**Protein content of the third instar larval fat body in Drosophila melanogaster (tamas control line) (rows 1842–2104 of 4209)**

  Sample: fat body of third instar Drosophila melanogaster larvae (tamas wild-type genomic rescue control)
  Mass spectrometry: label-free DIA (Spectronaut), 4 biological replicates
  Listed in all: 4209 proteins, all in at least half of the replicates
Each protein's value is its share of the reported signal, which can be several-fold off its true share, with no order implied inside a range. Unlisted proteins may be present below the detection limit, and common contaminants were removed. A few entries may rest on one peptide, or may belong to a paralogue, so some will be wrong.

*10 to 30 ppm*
825-Oak (825-Oak) [Q8IQU7]; Uncharacterized protein, isoform C (A8JQY2); Drebrin-like protein (Abp1) [Q9VU84]; Acid phosphatase 1, isoform B (Acph-1) [Q8I0P9]; Alpha-actinin, sarcomeric (Actn) [P18091]; Adenosine deaminase (Adgf-D) [Q9VFS1]; Adenosylhomocysteinase-like 2 (AhcyL2) [P50245]; Adenylate kinase 1 (Ak1) [Q8IQG9]; Adipokinetic hormone receptor, isoform C (AkhR) [Q7KTL9]; RAC serine/threonine-protein kinase (Akt) [Q8INB9]; GDP-Man:Man(3)GlcNAc(2)-PP-Dol alpha-1,2-mannosyltransferase (Alg11) [Q9VP06]; Alpha-1,2-mannosyltransferase Alg9 (Alg9) [Q9VBV8]; Sulfhydryl oxidase (Alr) [C0PVB3]; NIF3-like protein 1 (anon-35F/36A) [Q9NK57].
Aps, isoform A (Aps) [Q7JVG2]; ADP-ribosylation factor-like 5 (Arl5) [Q9VSG8]; Actin-related protein 2/3 complex subunit 5 (Arpc5) [Q9VQD8]; Arginine methyltransferase 3, isoform A (Art3) [Q9VFB3]; ATP synthase subunit beta (ATPsynbetaL) [Q8T4C4]; 5'-deoxynucleotidase HDDC2 (BcDNA:LD22339) [Q9VMB3]; CG16985 protein (BcDNA:RE30174) [Q9VZZ6]; Uncharacterized protein, isoform C (BcDNA:RE30346) [Q9VCD9]; Probable malonyl-CoA-acyl carrier protein transacylase, mitochondrial (beg) [Q8T3L6]; Blistery, isoform A (by) [Q9VHC3]; Capricious, isoform E (caps) [A0A0S0WP14]; Cdc42 homolog (Cdc42) [P40793]; RE70333p (cg1316) [Q9VZE4]; THUMP domain-containing protein 1 homolog (CG15014) [Q9VZD8].
LP18071p (CG15347-RB) [F0JAP7]; Probable cytosolic Fe-S cluster assembly factor CG17683 (CG17683) [Q8SYS7]; Uncharacterized protein, isoform F (CG3805) [M9PB37]; RRP15-like protein (CG3817) [Q9VFE6]; Transmembrane protein 14 homolog (CG5532) [Q9W1K0]; Eukaryotic initiation factor 4A-III (CG7483) [Q9VHS8]; SAM50-like protein CG7639 (CG7639) [Q9V784]; Probable phosphorylase b kinase regulatory subunit alpha (CG7766) [Q9W391]; GH28654p (CG8654-RA) [Q7K3M6]; Inosine triphosphate pyrophosphatase (CG8891) [Q9VMW7]; Protein BCCIP homolog (CG9286) [Q9VFR0]; Metaxin-1 homolog (CG9393) [Q9VHB6]; Cold shock domain-containing protein CG9705 (CG9705) [Q9VVA0]; Probable cytosolic iron-sulfur protein assembly protein Ciao1 (Ciao1) [Q7K1Y4].
Ribosome quality control complex subunit NEMF homolog (Clbn) [Q9VBX1]; 7-methylguanosine phosphate-specific 5'-nucleotidase (cN-IIIB) [Q9W197]; Canopy b (CNPYb) [Q9VVW7]; Ubiquinone biosynthesis O-methyltransferase, mitochondrial (Coq3) [E1JHN2]; Coronin (coro) [A0A0B4KEJ7]; F-actin-capping protein subunit alpha (cpa) [Q9W2N0]; F-actin-capping protein subunit beta (cpb) [P48603]; Cuticular protein 64Ab (Cpr64Ab) [Q9VZG1]; Cleavage and polyadenylation specificity factor subunit 6 (Cpsf6) [Q9VSH4]; Carnitine O-octanoyltransferase, isoform A (CROT) [Q9VB02]; COP9 signalosome complex subunit 6 (CSN6) [Q9VCY3]; GEO08256p1 (CT27394) [Q9W306]; DEAD-box helicase Dbp80 (Dbp80) [O61305]; Density-regulated protein homolog (DENR) [Q9VX98].
Dihydroorotate dehydrogenase (quinone), mitochondrial (Dhod) [P32748]; Disks large 1 tumor suppressor protein (dlg1) [P31007]; Lysosomal-associated transmembrane protein (dmCG14767) [Q7KGU6]; FXNA-like protease (Dmel\CG10073) [A0A0B4KFC9]; GH08978p (Dmel\CG10126) [Q86PF4]; Uncharacterized protein, isoform B (Dmel\CG10550) [Q9VBS7]; Uncharacterized protein, isoform A (Dmel\CG1143) [Q9VZZ1]; GH09761p (Dmel\CG11892) [Q7K025]; FI08810p (Dmel\CG11920) [Q9VBY2]; Uncharacterized protein, isoform A (Dmel\CG12159) [A1Z765]; non-specific serine/threonine protein kinase (Dmel\CG1227) [Q9VI84]; RE18169p (Dmel\CG12576) [Q9VR57]; Cuticle protein 16.5 (Dmel\CG13047) [Q9VV18]; Uncharacterized protein, isoform B (Dmel\CG13531) [Q9W1Y8].
IP11858p (Dmel\CG13659) [Q9VBS9]; GH07286p (Dmel\CG13850) [Q9VD14]; Uncharacterized protein (Dmel\CG14285) [Q9VE10]; AB hydrolase-1 domain-containing protein (Dmel\CG15879) [Q9W048]; Uncharacterized protein, isoform B (Dmel\CG17549) [Q0E8P1]; 2-oxoisovalerate dehydrogenase subunit beta, mitochondrial (Dmel\CG17691) [Q7PLE6]; Uncharacterized protein, isoform A (Dmel\CG18858) [Q9I7L9]; NADP-retinol dehydrogenase (Dmel\CG2064) [A1Z729]; Leucine-rich melanocyte differentiation-associated protein (Dmel\CG31076) [Q8IMQ4]; GEO08217p1 (Dmel\CG31313) [Q8SZN1]; Peptide deformylase (Dmel\CG31373) [Q8INL3]; J domain-containing protein (Dmel\CG32640) [Q8I079]; GH11223p (Dmel\CG33120) [Q9VJ41]; Uncharacterized protein, isoform B (Dmel\CG33493) [M9PF28].
Deoxyribonuclease TATDN1 (Dmel\CG3358) [Q7JUN9]; Oxysterol-binding protein (Dmel\CG3860) [A0A0B4LGH8]; Uncharacterized protein, isoform F (Dmel\CG42354) [M9PHV4]; GH09380p1 (Dmel\CG42376) [B7Z107]; Multidrug resistance protein 5, isoform E (Dmel\CG4562) [A0A0B4KGI0]; Uncharacterized protein, isoform C (Dmel\CG4995) [Q76NQ2]; Mitochondrial inner membrane protease ATP23 (Dmel\CG5131) [Q9VJD0]; FI11325p (Dmel\CG5567) [Q9VVL5]; N-acyl-aliphatic-L-amino acid amidohydrolase (Dmel\CG6733) [Q9VCQ9]; MIP16184p (Dmel\CG7231) [Q8MQP2]; Mitochondrial import inner membrane translocase subunit Tim21 (Dmel\CG7382) [Q9VMR0]; RE39629p (Dmel\CG7519) [Q9VP29]; 3'(2'),5'-bisphosphate nucleotidase 1 (Dmel\CG7789) [Q9VAG9]; Uncharacterized protein, isoform A (Dmel\CG8034) [Q9VWJ1].
GH14121p (Dmel\CG8043) [Q9VHN4]; Arginine-hydroxylase NDUFAF5, mitochondrial (Dmel\CG8067) [Q7K1S1]; LD31448p (Dmel\CG8149) [Q9VHC8]; LD07988p (Dmel\CG8578) [Q9VXN3]; Glucose-6-phosphate 1-epimerase (Dmel\CG9008) [Q8IP67]; GH09754p (Dmel\CG9312) [Q9VFR4]; LD47671p (Dmel\CG9536) [Q9VMD2]; Uncharacterized protein, isoform B (Dmel\CG9641) [Q8IPZ5]; Phosphoglycerate kinase (Dmel\CG9961) [Q9VQF4]; LD24657p (DmP29) [Q9W0X3]; FACT complex subunit spt16 (dre4) [Q8IRG6]; Eukaryotic translation initiation factor 6 (eIF6) [P56538]; Elastin-like, isoform B (Elal) [Q8IMV1]; Elongin-C (EloC) [Q7JWD6].
Elongator complex protein 4 (Elp4) [Q9VMQ7]; Elongator complex protein 5 (Elp5) [Q24050]; ER membrane protein complex subunit 2 (EMC2B) [Q9VEQ2]; Membrane magnesium transporter (EMC5) [Q9VJ25]; ER membrane protein complex subunit 8/9 homolog (EMC8-9) [Q9W1Y1]; Endonuclease (EndoG) [Q7JXB9]; Ensconsin, isoform K (ens) [M9PE93]; Ero1-like protein (Ero1L) [Q9V3A6]; Fas-associated factor 2, isoform A (Faf2) [Q9VJ58]; Fatty acid transport protein 1, isoform F (Fatp1) [E1JHE4]; Failed axon connections (fax) [Q95RI5]; FI21813p1 (FBpp0074674) [Q9VW70]; Transmembrane protein fend (fend) [Q9GNL3]; Mitochondrial fission 1 protein (Fis1) [B7YZT2].
Farnesyl transferase alpha, isoform A (Fnta) [Q9VR31]; Farmer, isoform H (frm) [B7Z0B9]; Furin-like protease 1, isoforms 1/1-X/2 (Fur1) [P26016]; G protein alpha s subunit (Galphas) [P20354]; Guanine nucleotide-binding protein subunit beta-1 (Gbeta13F) [P26308]; Glutamine--fructose-6-phosphate transaminase (isomerizing) (Gfat2) [Q9VAW3]; Glycerol kinase (Gk2) [Q9W095]; Glutactin (Glt) [P33438]; GDP-mannose 4,6 dehydratase (Gmd) [Q9VMW9]; Gram-negative bacteria-binding protein 3 (GNBP3) [Q9NHA8]; Dihydroxyacetone phosphate acyltransferase, isoform C (Gnpat) [A0A0B4KHK0]; Glycerol-3-phosphate acyltransferase 4, isoform D (Gpat4) [A0A0B4LGJ9]; Glutathione S-transferase D4 (GstD4) [Q9VG96]; Hydroxymethylglutaryl-CoA lyase (Hmgcl) [Q9VM58].
Protein hook (hook) [Q24185]; Hepatocyte growth factor-regulated tyrosine kinase substrate (Hrs) [Q960X8]; NudC domain-containing protein 1 (HSP20) [Q9VYT5]; FI20216p1 (i207) [Q9W550]; Integrator complex subunit 11 (IntS11) [Q9VAH9]; Innexin inx3 (Inx3) [Q9VAS7]; Inwardly rectifying potassium channel 1, isoform F (Irk1) [A0A0B4KH86]; LIM domain-containing protein jub (jub) [Q9VY77]; Kelch-like protein diablo (KLHL18) [Q9VGE5]; Protein king tubby (ktub) [Q86PC9]; Lethal (2) 09851, isoform A (l(2)09851) [Q8SYL1]; Cytochrome c oxidase assembly protein COX20, mitochondrial (l(3)87Df) [Q9VG00]; Late endosomal/lysosomal adaptor and MAPK and MTOR activator 1 (Lamtor1) [Q9VW73]; Ragulator complex protein LAMTOR3 homolog (Lamtor3) [Q9VJD2].
Ragulator complex protein LAMTOR4 homolog (Lamtor4) [Q9VZL6]; Mitochondrial proton/calcium exchanger protein (Letm1) [P91927]; LD05679p (Lipt1) [Q8SX78]; Alpha-mannosidase (LManI) [Q9VKV2]; LP17136p (LP06294.5prime) [Q9W3W9]; LDL receptor protein 1, isoform F (LRP1) [A0A0B4KFD1]; E3 ubiquitin-protein ligase listerin (Ltn1) [Q9VW09]; Methionine aminopeptidase (MAP1B) [Q9VKV9]; MAP kinase-activated protein kinase 2 (MAPk-Ak2) [P49071]; Guanosine-3',5'-bis(diphosphate) 3'-pyrophosphohydrolase MESH1 (Mesh1) [Q9VAM9]; MIP06826p (Mf) [C1C553]; Nucleoprotein TPR (Mgtor) [A1Z8P9]; Cysteine and histidine-rich domain-containing protein morgana (mora) [Q9VCC0]; 60S ribosomal protein L23 (mRpL14) [Q9W4Z2].
39S ribosomal protein L16, mitochondrial (mRpL16) [Q9W547]; Large ribosomal subunit protein uL24m (mRpL24) [Q9VMY1]; Large ribosomal subunit protein mL39 (mRpL39) [Q9VUJ0]; Mitochondrial ribosomal protein L53 (mRpL53) [A1Z9J6]; Small ribosomal subunit protein uS3m (mRpS24) [Q9VCC3]; Small ribosomal subunit protein mS26 (mRpS26) [Q9VVN2]; Small ribosomal subunit protein mS29 (mRpS29) [Q9W253]; Mitochondrial ribosomal protein S34 (mRpS34) [Q9VV39]; Unconventional myosin IC (Myo61F) [Q23979]; Integrin beta-PS (mys) [P11584]; Numb-associated kinase, isoform A (Nak) [Q9VJ30]; NADH dehydrogenase (Ubiquinone) 13 kDa B subunit (ND-13B) [Q9VTB4]; Nucleoporin Ndc1 (Ndc1) [Q9VCG4]; Cytokine-like nuclear factor N-PAC (Ndf) [Q8T079].
GH10112p (nec) [Q7JWX3]; Deoxyhypusine hydroxylase (nero) [Q9V9U4]; GH08677p (nmd) [Q9VL02]; LD45195p (Non2) [Q9VZY0]; Ribosome production factor 2 homolog (Non3) [Q9VEB3]; Nucleolar GTP-binding protein 2 (Ns2) [Q7JXU4]; Nuclear pore complex protein Nup98-Nup96 (Nup98-96) [Q9VCH5]; Narrow, isoform E (nw) [A1ZAU3]; ORM1-like protein (ORMDL) [Q9VP04]; ubiquitinyl hydrolase 1 (Otud6) [Q9VUN9]; BcDNA.LD28120 (out) [Q9V3F9]; Pyrroline-5-carboxylate reductase (P5cr) [Q9V3F8]; Polyadenylate-binding protein 2 (Pabp2) [Q7KNF2]; Platelet-activating factor acetylhydrolase IB subunit beta homolog (Paf-AHalpha) [Q9VXP4].
Par-1, isoform H (par-1) [A1ZBL7]; Peroxisomal targeting signal 1 receptor (Pex5) [O46085]; GEO07746p1 (Pfdn1) [Q9VMH8]; Serine/threonine-protein phosphatase Pgam5, mitochondrial (Pgam5) [O46084]; Peptidoglycan-recognition protein SA (PGRP-SA) [Q9VYX7]; Phosphorylase kinase (PhKgamma) [Q961E7]; Phosphatidylinositol 4-kinase type 2 (Pi4KIIalpha) [Q9VND3]; DNA damage-binding protein 1 (pic) [Q9XYZ5]; cAMP-dependent protein kinase type II regulatory subunit (Pka-R2) [P81900]; Phosphopantothenoylcysteine synthetase, isoform C (Ppcs) [E2QD26]; Lysosomal thioesterase PPT2 homolog (Ppt2) [Q9VKH6]; Serine/threonine-protein phosphatase 6 catalytic subunit (PpV) [Q27884]; Small ribosomal subunit protein mS39 (Ptcd3) [A1Z9A8]; Pummelig, isoform A (puml) [Q5U191].
Epidermal growth factor receptor pathway substrate clone 15, isoform B (Q8MMD2); Uridine 5'-monophosphate synthase (r-l) [Q01637]; Ras-related protein Rab-14 (Rab14) [O18336]; 5'-3' exoribonuclease 2 homolog (Rat1) [Q9VM71]; Regulator of chromosome condensation (Rcc1) [P25171]; MICOS complex subunit MIC10 (RH61753p) [Q8SY69]; RING-box protein 1A (Roc1a) [Q9W5E1]; Small ribosomal subunit protein eS12 (RpS12) [P80455]; Phosphatidylinositol-3-phosphatase SAC1 (Sac1) [Q9W0I6]; Integrin alpha-PS3 (scb) [O44386]; Succinate dehydrogenase cytochrome b560 subunit, mitochondrial (SdhC) [Q9VGS3]; LD45152p (Sf3b2) [Q9VQK7]; Sideroflexin-2 (Sfxn2) [Q9VVW3]; Protein kinase shaggy (sgg) [P18431].
N-sulfoglucosamine sulfohydrolase (Sgsh) [Q9VE24]; HL04814p (slf) [Q8SZK9]; GEO13361p1 (SLIRP1) [Q0KHQ1]; Probable small nuclear ribonucleoprotein Sm D2 (SmD2) [Q9VI10]; Small nuclear ribonucleoprotein F (SmF) [Q24297]; U1 small nuclear ribonucleoprotein C (snRNP-U1-C) [Q9VE17]; Arylalkylamine N-acetyltransferase 1 (speck) [Q94521]; Paraplegin, isoform A (Spg7) [Q9W4W8]; RNA polymerase II transcriptional coactivator (Ssb-c31a) [Q9VLR5]; Protein-serine/threonine phosphatase (Ssu72) [M9PHZ3]; Protein EFR3 homolog cmp44E (stmA) [Q8IGJ0]; Guanine nucleotide exchange factor MSS4 homolog (strat) [Q9VLP3]; Heterochromatin protein 1 (Su(var)205) [P05205]; RE01730p (Swim) [Q7JWQ7].
Transport and Golgi organization protein 1 (Tango1) [Q9VMA7]; Tequila, isoform G (teq) [Q9VSU2]; THO complex protein 7 (thoc7) [Q8IRJ8]; Transmembrane 9 superfamily member (TM9SF4) [Q9V3N6]; Transportin-1 (Tnpo) [Q9VRV8]; LD31235p (TORIP) [Q9VW40]; Troponin C, isoform 3 (TpnC73F) [P47949]; Trehalose 6-phosphate phosphatase (Tppl) [Q9VM18]; Trehalase (Treh) [Q9W2M2]; Trafficking protein particle complex subunit (Trs23) [Q9VLI9]; Component 3 of promoter of RISC (trsn) [Q7JVK6]; GEO13083p1 (TrxT) [X2JID2]; Tetraspanin (Tsp42Ed) [Q7JWV7]; GH02075p (Tspo) [Q9VPR1].
Protein tudor (tud) [P25823]; Ubiquitin-conjugating enzyme E2-22 kDa (Ubc4) [P52486]; E3 ubiquitin-protein ligase UBR1 (Ubr1) [Q9VX91]; UDP-glucuronosyltransferase (Ugt36E1) [Q9VJ45]; UDP-glycosyltransferase family 37 member A3 (Ugt37A3) [Q9VG29]; Regulator of nonsense transcripts 1 homolog (Upf1) [Q9VYS3]; LD07162p (vig) [Q9V426]; Vacuolar protein sorting-associated protein VTA1 homolog (Vta1) [Q9W0B3]; Translation factor waclaw, mitochondrial (waw) [Q9VRH6]; Serine-threonine kinase receptor-associated protein (wmd) [Q9W1N4]; Protein YIF1 (Yif1) [Q8IMR3].